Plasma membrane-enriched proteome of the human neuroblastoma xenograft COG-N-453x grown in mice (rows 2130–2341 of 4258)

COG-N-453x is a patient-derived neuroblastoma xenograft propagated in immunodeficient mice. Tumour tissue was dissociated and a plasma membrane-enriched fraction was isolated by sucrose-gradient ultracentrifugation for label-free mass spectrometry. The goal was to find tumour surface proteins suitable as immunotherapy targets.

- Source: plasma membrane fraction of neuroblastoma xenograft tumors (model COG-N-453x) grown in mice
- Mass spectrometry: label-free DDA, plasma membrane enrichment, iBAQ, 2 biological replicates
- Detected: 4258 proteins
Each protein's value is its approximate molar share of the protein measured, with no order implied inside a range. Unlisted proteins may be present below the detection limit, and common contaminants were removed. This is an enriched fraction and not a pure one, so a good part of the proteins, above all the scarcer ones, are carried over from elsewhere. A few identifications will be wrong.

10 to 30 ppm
{"Gene": "AARSD1", "Protein name": "Alanyl-tRNA editing protein Aarsd1", "Known location": "cytoplasm"}
{"Gene": "AASDHPPT", "Protein name": "L-aminoadipate-semialdehyde dehydrogenase-phosphopantetheinyl transferase", "Known location": "cytoplasm and cytosol"}
{"Gene": "ABRACL", "Protein name": "Costars family protein ABRACL", "Known location": ""}
{"Gene": "ACBD3", "Protein name": "Golgi resident protein GCP60", "Known location": "Golgi and mitochondrion"}
{"Gene": "ADGRL2", "Protein name": "Adhesion G protein-coupled receptor L2", "Known location": "postsynaptic cell membrane"}
{"Gene": "AKAP12", "Protein name": "A-kinase anchor protein 12", "Known location": "cytoplasm and cell cortex"}
{"Gene": "ALDH16A1", "Protein name": "Aldehyde dehydrogenase family 16 member A1", "Known location": ""}
{"Gene": "ALDH1B1", "Protein name": "Aldehyde dehydrogenase X, mitochondrial", "Known location": "mitochondrion"}
{"Gene": "ALDH9A1", "Protein name": "4-trimethylaminobutyraldehyde dehydrogenase", "Known location": "cytoplasm and cytosol"}
{"Gene": "AP1G1", "Protein name": "AP-1 complex subunit gamma-1", "Known location": "Golgi and cytoplasmic vesicle"}
{"Gene": "AP1S2", "Protein name": "AP-1 complex subunit sigma-2", "Known location": "Golgi and cytoplasmic vesicle membrane"}
{"Gene": "AP3D1", "Protein name": "AP-3 complex subunit delta-1", "Known location": "cytoplasm and Golgi"}
{"Gene": "APEH", "Protein name": "Acylamino-acid-releasing enzyme", "Known location": "cytoplasm"}
{"Gene": "APLP2", "Protein name": "Amyloid beta precursor like protein 2", "Known location": "cell membrane and nucleus"}
{"Gene": "APPL1", "Protein name": "DCC-interacting protein 13-alpha", "Known location": "early endosome membrane and nucleus"}
{"Gene": "ASPH", "Protein name": "Aspartyl/asparaginyl beta-hydroxylase", "Known location": "endoplasmic reticulum and sarcoplasmic reticulum membrane"}
{"Gene": "ATAD3B", "Protein name": "ATPase family AAA domain-containing protein 3B", "Known location": "mitochondrion"}
{"Gene": "ATG3", "Protein name": "Ubiquitin-like-conjugating enzyme ATG3", "Known location": "cytoplasm"}
{"Gene": "BAG5", "Protein name": "BAG family molecular chaperone regulator 5", "Known location": ""}
{"Gene": "BCAS2", "Protein name": "Pre-mRNA-splicing factor SPF27", "Known location": "nucleus and nucleolus"}
{"Gene": "BMERB1", "Protein name": "bMERB domain-containing protein 1", "Known location": ""}
{"Gene": "BPGM", "Protein name": "Bisphosphoglycerate mutase", "Known location": ""}
{"Gene": "C1orf43", "Protein name": "Protein C1orf43", "Known location": "membrane and Golgi"}
{"Gene": "CAMK2D", "Protein name": "Calcium/calmodulin-dependent protein kinase type II subunit delta", "Known location": "cell membrane and sarcolemma"}
{"Gene": "CAP2", "Protein name": "Adenylyl cyclase-associated protein 2", "Known location": "cell membrane"}
{"Gene": "CAPN1", "Protein name": "Calpain-1 catalytic subunit", "Known location": "cytoplasm and cell membrane"}
{"Gene": "CCDC134", "Protein name": "Coiled-coil domain-containing protein 134", "Known location": "endoplasmic reticulum and secreted"}
{"Gene": "CCDC183", "Protein name": "Coiled-coil domain-containing protein 183", "Known location": ""}
{"Gene": "CHD4", "Protein name": "Chromodomain-helicase-DNA-binding protein 4", "Known location": "nucleus and cytoplasm"}
{"Gene": "CHMP3", "Protein name": "Charged multivesicular body protein 3", "Known location": "cytoplasm and cytosol"}
{"Gene": "CHST14", "Protein name": "Carbohydrate sulfotransferase 14", "Known location": "Golgi"}
{"Gene": "CIRBP", "Protein name": "Cold-inducible RNA-binding protein", "Known location": "nucleus and nucleoplasm"}
{"Gene": "CLDN3", "Protein name": "Claudin-3", "Known location": "cell junction and tight junction"}
{"Gene": "CLMP", "Protein name": "CXADR-like membrane protein", "Known location": "cell junction and tight junction"}
{"Gene": "CLN3", "Protein name": "Battenin", "Known location": "lysosome and late endosome"}
{"Gene": "CNOT7", "Protein name": "CCR4-NOT transcription complex subunit 7", "Known location": "nucleus and cytoplasm"}
{"Gene": "CNOT9", "Protein name": "CCR4-NOT transcription complex subunit 9", "Known location": "nucleus and cytoplasm"}
{"Gene": "COA1", "Protein name": "Cytochrome c oxidase assembly factor 1 homolog", "Known location": "mitochondrion"}
{"Gene": "CPSF6", "Protein name": "Cleavage and polyadenylation specificity factor subunit 6", "Known location": "nucleus and nucleoplasm"}
{"Gene": "CPT1C", "Protein name": "Palmitoyl thioesterase CPT1C", "Known location": "cell projection and dendrite"}
{"Gene": "CSNK1A1", "Protein name": "Casein kinase I isoform alpha", "Known location": "cytoplasm and cytoskeleton"}
{"Gene": "CSNK1E", "Protein name": "Casein kinase I isoform epsilon", "Known location": "cytoplasm and nucleus"}
{"Gene": "CUL3", "Protein name": "Cullin-3", "Known location": "nucleus and Golgi"}
{"Gene": "DAAM1", "Protein name": "Disheveled-associated activator of morphogenesis 1", "Known location": "cytoplasm and cytoskeleton"}
{"Gene": "DAGLB", "Protein name": "Diacylglycerol lipase-beta", "Known location": "cell membrane"}
{"Gene": "DAZAP1", "Protein name": "DAZ-associated protein 1", "Known location": "cytoplasm and nucleus"}
{"Gene": "DCLK1", "Protein name": "Serine/threonine-protein kinase DCLK1", "Known location": ""}
{"Gene": "DDT/DDTL", "Protein name": "D-dopachrome decarboxylase", "Known location": "cytoplasm"}
{"Gene": "DDX17", "Protein name": "Probable ATP-dependent RNA helicase DDX17", "Known location": "nucleus and nucleolus"}
{"Gene": "DDX21", "Protein name": "Nucleolar RNA helicase 2", "Known location": "nucleus and nucleolus"}
{"Gene": "DLAT", "Protein name": "Dihydrolipoyllysine-residue acetyltransferase component of pyruvate dehydrogenase complex, mitochondrial", "Known location": "mitochondrion"}
{"Gene": "DLL3", "Protein name": "Delta-like protein 3", "Known location": "membrane"}
{"Gene": "DNAJB6", "Protein name": "DnaJ homolog subfamily B member 6", "Known location": "cytoplasm and perinuclear region"}
{"Gene": "DNAJC30", "Protein name": "DnaJ homolog subfamily C member 30, mitochondrial", "Known location": "mitochondrion"}
{"Gene": "DNASE1L1", "Protein name": "Deoxyribonuclease-1-like 1", "Known location": "endoplasmic reticulum"}
{"Gene": "DOCK7", "Protein name": "Dedicator of cytokinesis protein 7", "Known location": "cell projection and axon"}
{"Gene": "DPAGT1", "Protein name": "UDP-N-acetylglucosamine--dolichyl-phosphate N-acetylglucosaminephosphotransferase", "Known location": "endoplasmic reticulum"}
{"Gene": "DPP3", "Protein name": "Dipeptidyl peptidase 3", "Known location": "cytoplasm and cytosol"}
{"Gene": "DPY30", "Protein name": "Protein dpy-30 homolog", "Known location": "nucleus and Golgi"}
{"Gene": "DYSF", "Protein name": "Dysferlin", "Known location": "cell membrane and sarcolemma"}
{"Gene": "ECSIT", "Protein name": "Evolutionarily conserved signaling intermediate in Toll pathway, mitochondrial", "Known location": "cytoplasm and nucleus"}
{"Gene": "EEPD1", "Protein name": "Endonuclease/exonuclease/phosphatase family domain-containing protein 1", "Known location": ""}
{"Gene": "EFTUD2", "Protein name": "116 kDa U5 small nuclear ribonucleoprotein component", "Known location": "nucleus"}
{"Gene": "EIF2B1", "Protein name": "Translation initiation factor eIF2B subunit alpha", "Known location": "cytoplasm and cytosol"}
{"Gene": "EIF3D", "Protein name": "Eukaryotic translation initiation factor 3 subunit D", "Known location": "cytoplasm"}
{"Gene": "EIF4EBP1", "Protein name": "Eukaryotic translation initiation factor 4E-binding protein 1", "Known location": "cytoplasm and nucleus"}
{"Gene": "EIF5", "Protein name": "Eukaryotic translation initiation factor 5", "Known location": "cytoplasm"}
{"Gene": "ENO3", "Protein name": "Beta-enolase", "Known location": "cytoplasm"}
{"Gene": "EPB41L2", "Protein name": "Band 4.1-like protein 2", "Known location": "cytoplasm and cytoskeleton"}
{"Gene": "ERC1", "Protein name": "ELKS/Rab6-interacting/CAST family member 1", "Known location": "cytoplasm and cytoskeleton"}
{"Gene": "EXD2", "Protein name": "Exonuclease 3'-5' domain-containing protein 2", "Known location": "mitochondrion and nucleus"}
{"Gene": "EXOC4", "Protein name": "Exocyst complex component 4", "Known location": "midbody and midbody ring"}
{"Gene": "EXOSC3", "Protein name": "Exosome complex component RRP40", "Known location": "cytoplasm and nucleus"}
{"Gene": "EXOSC7", "Protein name": "Exosome complex component RRP42", "Known location": "nucleus and nucleolus"}
{"Gene": "FARSB", "Protein name": "Phenylalanine--tRNA ligase beta subunit", "Known location": "cytoplasm"}
{"Gene": "FBXO22", "Protein name": "F-box only protein 22", "Known location": "cytoplasm and nucleus"}
{"Gene": "FLYWCH2", "Protein name": "FLYWCH family member 2", "Known location": ""}
{"Gene": "GAR1", "Protein name": "H/ACA ribonucleoprotein complex subunit 1", "Known location": "nucleus and nucleolus"}
{"Gene": "GID8", "Protein name": "Glucose-induced degradation protein 8 homolog", "Known location": "cytoplasm and nucleus"}
{"Gene": "GIT1", "Protein name": "ARF GTPase-activating protein GIT1", "Known location": "cytoplasm and synapse"}
{"Gene": "GLOD4", "Protein name": "Glyoxalase domain-containing protein 4", "Known location": "mitochondrion"}
{"Gene": "GNPTG", "Protein name": "N-acetylglucosamine-1-phosphotransferase subunit gamma", "Known location": "secreted and Golgi"}
{"Gene": "GREB1", "Protein name": "Protein GREB1", "Known location": "membrane"}
{"Gene": "GRPEL1", "Protein name": "GrpE protein homolog 1, mitochondrial", "Known location": "mitochondrion"}
{"Gene": "HADH", "Protein name": "Hydroxyacyl-coenzyme A dehydrogenase, mitochondrial", "Known location": "mitochondrion"}
{"Gene": "HDHD5", "Protein name": "Haloacid dehalogenase-like hydrolase domain-containing 5", "Known location": ""}
{"Gene": "HNRNPDL", "Protein name": "Heterogeneous nuclear ribonucleoprotein D-like", "Known location": "nucleus and cytoplasm"}
{"Gene": "HSD17B7", "Protein name": "3-keto-steroid reductase/17-beta-hydroxysteroid dehydrogenase 7", "Known location": "endoplasmic reticulum"}
{"Gene": "ICA1", "Protein name": "Islet cell autoantigen 1", "Known location": "cytoplasm and cytosol"}
{"Gene": "ICMT", "Protein name": "Protein-S-isoprenylcysteine O-methyltransferase", "Known location": "endoplasmic reticulum"}
{"Gene": "IGF2", "Protein name": "Insulin-like growth factor 2", "Known location": "secreted"}
{"Gene": "IMPDH2", "Protein name": "Inosine-5'-monophosphate dehydrogenase 2", "Known location": "cytoplasm and nucleus"}
{"Gene": "INPP5A", "Protein name": "Inositol polyphosphate-5-phosphatase A", "Known location": "cell membrane and cell projection"}
{"Gene": "IRGQ", "Protein name": "Immunity-related GTPase family Q protein", "Known location": "lysosome and cytoplasmic vesicle"}
{"Gene": "ITGA6", "Protein name": "Integrin alpha-6", "Known location": "cell membrane"}
{"Gene": "KHSRP", "Protein name": "Far upstream element-binding protein 2", "Known location": "nucleus and cytoplasm"}
{"Gene": "LAMB1", "Protein name": "Laminin subunit beta-1", "Known location": "secreted and extracellular space"}
{"Gene": "LANCL2", "Protein name": "LanC-like protein 2", "Known location": "nucleus and cytoplasm"}
{"Gene": "LARGE1", "Protein name": "Xylosyl- and glucuronyltransferase LARGE1", "Known location": "Golgi"}
{"Gene": "LRP8", "Protein name": "Low-density lipoprotein receptor-related protein 8", "Known location": "cell membrane and secreted"}
{"Gene": "LRRC47", "Protein name": "Leucine-rich repeat-containing protein 47", "Known location": ""}
{"Gene": "LYPLA1", "Protein name": "Acyl-protein thioesterase 1", "Known location": "cytoplasm and cell membrane"}
{"Gene": "MAN1B1", "Protein name": "Endoplasmic reticulum mannosyl-oligosaccharide 1,2-alpha-mannosidase", "Known location": "endoplasmic reticulum"}
{"Gene": "MAP2", "Protein name": "Microtubule-associated protein 2", "Known location": "cytoplasm and cytoskeleton"}
{"Gene": "MAP2K1", "Protein name": "Dual specificity mitogen-activated protein kinase kinase 1", "Known location": "cytoplasm and cytoskeleton"}
{"Gene": "MAP4", "Protein name": "Microtubule-associated protein 4", "Known location": "cytoplasm and cytoskeleton"}
{"Gene": "MAT2B", "Protein name": "Methionine adenosyltransferase 2 subunit beta", "Known location": ""}
{"Gene": "MCTS1", "Protein name": "Malignant T-cell-amplified sequence 1", "Known location": "cytoplasm"}
{"Gene": "MGAT2", "Protein name": "Alpha-1,6-mannosyl-glycoprotein 2-beta-N-acetylglucosaminyltransferase", "Known location": "Golgi"}
{"Gene": "MGRN1", "Protein name": "E3 ubiquitin-protein ligase MGRN1", "Known location": "early endosome and cytoplasm"}
{"Gene": "MMP2", "Protein name": "72 kDa type IV collagenase", "Known location": "secreted and extracellular space"}
{"Gene": "MMP24OS", "Protein name": "Protein MMP24OS", "Known location": ""}
{"Gene": "MPV17L2", "Protein name": "Mpv17-like protein 2", "Known location": "membrane and mitochondrion"}
{"Gene": "MRC2", "Protein name": "C-type mannose receptor 2", "Known location": "membrane"}
{"Gene": "MRPL14", "Protein name": "Large ribosomal subunit protein uL14m", "Known location": "mitochondrion"}
{"Gene": "MRPL19", "Protein name": "Large ribosomal subunit protein bL19m", "Known location": "mitochondrion"}
{"Gene": "MRPL24", "Protein name": "Large ribosomal subunit protein uL24m", "Known location": "mitochondrion"}
{"Gene": "MRPL30", "Protein name": "Large ribosomal subunit protein uL30m", "Known location": "mitochondrion"}
{"Gene": "MRPL47", "Protein name": "Large ribosomal subunit protein uL29m", "Known location": "mitochondrion"}
{"Gene": "MRPL58", "Protein name": "Large ribosomal subunit protein mL62", "Known location": "mitochondrion"}
{"Gene": "MRPL9", "Protein name": "Large ribosomal subunit protein bL9m", "Known location": "mitochondrion"}
{"Gene": "MRPS14", "Protein name": "Small ribosomal subunit protein uS14m", "Known location": "mitochondrion"}
{"Gene": "MRPS18B", "Protein name": "Small ribosomal subunit protein mS40", "Known location": "mitochondrion"}
{"Gene": "MRPS30", "Protein name": "Large ribosomal subunit protein mL65", "Known location": "mitochondrion"}
{"Gene": "MYO1D", "Protein name": "Unconventional myosin-Id", "Known location": "cytoplasm and perikaryon"}
{"Gene": "NACA", "Protein name": "Nascent polypeptide-associated complex subunit alpha, muscle-specific form", "Known location": "cytoplasm and nucleus"}
{"Gene": "NAE1", "Protein name": "NEDD8-activating enzyme E1 regulatory subunit", "Known location": "cell membrane"}
{"Gene": "NAXE", "Protein name": "NAD(P)H-hydrate epimerase", "Known location": "mitochondrion and secreted"}
{"Gene": "NBAS", "Protein name": "NBAS subunit of NRZ tethering complex", "Known location": "cytoplasm and endoplasmic reticulum"}
{"Gene": "NCBP1", "Protein name": "Nuclear cap-binding protein subunit 1", "Known location": "nucleus and cytoplasm"}
{"Gene": "NCSTN", "Protein name": "Nicastrin", "Known location": "membrane and cytoplasmic vesicle membrane"}
{"Gene": "NME3", "Protein name": "Nucleoside diphosphate kinase 3", "Known location": "mitochondrion and cytoplasm"}
{"Gene": "NRBP1", "Protein name": "Nuclear receptor-binding protein", "Known location": "cytoplasm and cell cortex"}
{"Gene": "NRSN2", "Protein name": "Neurensin-2", "Known location": "membrane"}
{"Gene": "NT5C3A", "Protein name": "Cytosolic 5'-nucleotidase 3A", "Known location": "cytoplasm and endoplasmic reticulum"}
{"Gene": "NT5DC2", "Protein name": "5'-nucleotidase domain-containing protein 2", "Known location": "cytoplasm"}
{"Gene": "NUBP2", "Protein name": "Cytosolic Fe-S cluster assembly factor NUBP2", "Known location": "nucleus and cytoplasm"}
{"Gene": "NUP58", "Protein name": "Nucleoporin p58/p45", "Known location": "nucleus and nuclear pore complex"}
{"Gene": "NUP88", "Protein name": "Nuclear pore complex protein Nup88", "Known location": "nucleus and nuclear pore complex"}
{"Gene": "OSTF1", "Protein name": "Osteoclast-stimulating factor 1", "Known location": "cytoplasm"}
{"Gene": "OXCT1", "Protein name": "Succinyl-CoA:3-ketoacid coenzyme A transferase 1, mitochondrial", "Known location": "mitochondrion"}
{"Gene": "P3H1", "Protein name": "Prolyl 3-hydroxylase 1", "Known location": "endoplasmic reticulum and secreted"}
{"Gene": "PBDC1", "Protein name": "Protein PBDC1", "Known location": ""}
{"Gene": "PDCD6", "Protein name": "Programmed cell death protein 6", "Known location": "endoplasmic reticulum and cytoplasmic vesicle"}
{"Gene": "PDE2A", "Protein name": "cGMP-dependent 3',5'-cyclic phosphodiesterase", "Known location": "cell membrane and mitochondrion"}
{"Gene": "PEDS1", "Protein name": "Plasmanylethanolamine desaturase 1", "Known location": "endoplasmic reticulum"}
{"Gene": "PITPNC1", "Protein name": "Cytoplasmic phosphatidylinositol transfer protein 1", "Known location": "cytoplasm"}
{"Gene": "PKP4", "Protein name": "Plakophilin-4", "Known location": "cell junction and desmosome"}
{"Gene": "PLXNA2", "Protein name": "Plexin-A2", "Known location": "cell membrane"}
{"Gene": "PLXNA3", "Protein name": "Plexin-A3", "Known location": "cell membrane"}
{"Gene": "PLXNA4", "Protein name": "Plexin-A4", "Known location": "cell membrane"}
{"Gene": "POLR1C", "Protein name": "DNA-directed RNA polymerases I and III subunit RPAC1", "Known location": "nucleus and nucleolus"}
{"Gene": "PPP6C", "Protein name": "Serine/threonine-protein phosphatase 6 catalytic subunit", "Known location": "mitochondrion and cytoplasm"}
{"Gene": "PRPSAP1", "Protein name": "Phosphoribosyl pyrophosphate synthase-associated protein 1", "Known location": ""}
{"Gene": "PTPN9", "Protein name": "Tyrosine-protein phosphatase non-receptor type 9", "Known location": "cytoplasm"}
{"Gene": "PUF60", "Protein name": "Poly(U)-binding-splicing factor PUF60", "Known location": "nucleus"}
{"Gene": "PURB", "Protein name": "Transcriptional regulator protein Pur-beta", "Known location": "nucleus"}
{"Gene": "RAB13", "Protein name": "Ras-related protein Rab-13", "Known location": "cell membrane and cytoplasmic vesicle membrane"}
{"Gene": "RASA3", "Protein name": "Ras GTPase-activating protein 3", "Known location": "cell membrane"}
{"Gene": "RBM4", "Protein name": "RNA-binding protein 4", "Known location": "nucleus and nucleolus"}
{"Gene": "RBMX", "Protein name": "RNA-binding motif protein, X chromosome", "Known location": "nucleus"}
{"Gene": "RCN3", "Protein name": "Reticulocalbin-3", "Known location": "endoplasmic reticulum"}
{"Gene": "RDX", "Protein name": "Radixin", "Known location": "cell membrane and cytoplasm"}
{"Gene": "REEP4", "Protein name": "Receptor expression-enhancing protein 4", "Known location": "endoplasmic reticulum"}
{"Gene": "RNF7", "Protein name": "RING-box protein 2", "Known location": "cytoplasm and nucleus"}
{"Gene": "RPA1", "Protein name": "Replication protein A 70 kDa DNA-binding subunit", "Known location": "nucleus and pml body"}
{"Gene": "RUNDC3A", "Protein name": "RUN domain-containing protein 3A", "Known location": ""}
{"Gene": "SEC22A", "Protein name": "Vesicle-trafficking protein SEC22a", "Known location": "endoplasmic reticulum"}
{"Gene": "SF1", "Protein name": "Splicing factor 1", "Known location": "nucleus"}
{"Gene": "SF3B3", "Protein name": "Splicing factor 3B subunit 3", "Known location": "nucleus"}
{"Gene": "SH3GL1", "Protein name": "Endophilin-A2", "Known location": "cytoplasm and early endosome membrane"}
{"Gene": "SH3GLB1", "Protein name": "Endophilin-B1", "Known location": "cytoplasm and Golgi"}
{"Gene": "SLC11A2", "Protein name": "Natural resistance-associated macrophage protein 2", "Known location": "early endosome membrane and apical cell membrane"}
{"Gene": "SLC19A1", "Protein name": "Reduced folate transporter", "Known location": "cell membrane and apical cell membrane"}
{"Gene": "SLC27A1", "Protein name": "Long-chain fatty acid transport protein 1", "Known location": "cell membrane and endomembrane system"}
{"Gene": "SLC27A3", "Protein name": "Long-chain fatty acid transport protein 3", "Known location": "mitochondrion"}
{"Gene": "SLC30A5", "Protein name": "Proton-coupled zinc antiporter SLC30A5", "Known location": "Golgi and cytoplasmic vesicle"}
{"Gene": "SLC30A7", "Protein name": "Zinc transporter 7", "Known location": "Golgi and cytoplasmic vesicle"}
{"Gene": "SLC33A1", "Protein name": "Acetyl-coenzyme A transporter 1", "Known location": "endoplasmic reticulum"}
{"Gene": "SLC35A1", "Protein name": "CMP-sialic acid transporter", "Known location": "Golgi"}
{"Gene": "SLC35A2", "Protein name": "UDP-galactose translocator", "Known location": "endoplasmic reticulum and Golgi"}
{"Gene": "SLC35A3", "Protein name": "UDP-N-acetylglucosamine transporter", "Known location": "Golgi"}
{"Gene": "SLC35B1", "Protein name": "Solute carrier family 35 member B1", "Known location": "endoplasmic reticulum"}
{"Gene": "SLC41A3", "Protein name": "Solute carrier family 41 member 3", "Known location": "mitochondrion"}
{"Gene": "SLC6A15", "Protein name": "Sodium-dependent neutral amino acid transporter B(0)AT2", "Known location": "membrane"}
{"Gene": "SLIT3", "Protein name": "Slit homolog 3 protein", "Known location": "secreted"}
{"Gene": "SMARCC2", "Protein name": "SWI/SNF complex subunit SMARCC2", "Known location": "nucleus"}
{"Gene": "SMPD4", "Protein name": "Sphingomyelin phosphodiesterase 4", "Known location": "endoplasmic reticulum and Golgi"}
{"Gene": "SNAPIN", "Protein name": "SNARE-associated protein Snapin", "Known location": "membrane and cytoplasm"}
{"Gene": "SNRPB2", "Protein name": "U2 small nuclear ribonucleoprotein B''", "Known location": "nucleus"}
{"Gene": "ST8SIA3", "Protein name": "Alpha-N-acetylneuraminate alpha-2,8-sialyltransferase ST8SIA3", "Known location": "Golgi"}
{"Gene": "SUCLA2", "Protein name": "Succinate--CoA ligase [ADP-forming] subunit beta, mitochondrial", "Known location": "mitochondrion"}
{"Gene": "SYVN1", "Protein name": "E3 ubiquitin-protein ligase synoviolin", "Known location": "endoplasmic reticulum"}
{"Gene": "TMEM104", "Protein name": "Transmembrane protein 104", "Known location": "membrane"}
{"Gene": "TMEM175", "Protein name": "Endosomal/lysosomal proton channel TMEM175", "Known location": "endosome membrane and lysosome"}
{"Gene": "TMEM259", "Protein name": "Membralin", "Known location": "endoplasmic reticulum"}
{"Gene": "TNC", "Protein name": "Tenascin", "Known location": "secreted and extracellular space"}
{"Gene": "TOR1AIP2", "Protein name": "Torsin-1A-interacting protein 2", "Known location": "endoplasmic reticulum and nucleus"}
{"Gene": "TOR2A", "Protein name": "Torsin-2A", "Known location": "endoplasmic reticulum"}
{"Gene": "TSPAN6", "Protein name": "Tetraspanin-6", "Known location": "membrane"}
{"Gene": "UBE2Z", "Protein name": "Ubiquitin-conjugating enzyme E2 Z", "Known location": "cytoplasm and nucleus"}
{"Gene": "UBFD1", "Protein name": "Ubiquitin domain-containing protein UBFD1", "Known location": ""}
{"Gene": "UBQLN2", "Protein name": "Ubiquilin-2", "Known location": "cytoplasm and nucleus"}
{"Gene": "UBXN8", "Protein name": "UBX domain-containing protein 8", "Known location": "endoplasmic reticulum"}
{"Gene": "UGP2", "Protein name": "UTP--glucose-1-phosphate uridylyltransferase", "Known location": "cytoplasm"}
{"Gene": "UQCC4", "Protein name": "Ubiquinol-cytochrome c reductase complex assembly factor 4", "Known location": "mitochondrion"}
{"Gene": "USP7", "Protein name": "Ubiquitin carboxyl-terminal hydrolase 7", "Known location": "nucleus and cytoplasm"}
{"Gene": "VASN", "Protein name": "Vasorin", "Known location": "membrane and secreted"}
{"Gene": "VIPAS39", "Protein name": "Spermatogenesis-defective protein 39 homolog", "Known location": "cytoplasm and cytoplasmic vesicle"}
{"Gene": "VMP1", "Protein name": "Vacuole membrane protein 1", "Known location": "endoplasmic reticulum and cell membrane"}
{"Gene": "VPS4B", "Protein name": "Vacuolar protein sorting-associated protein 4B", "Known location": "late endosome membrane"}
{"Gene": "WFS1", "Protein name": "Wolframin", "Known location": "endoplasmic reticulum and cytoplasmic vesicle"}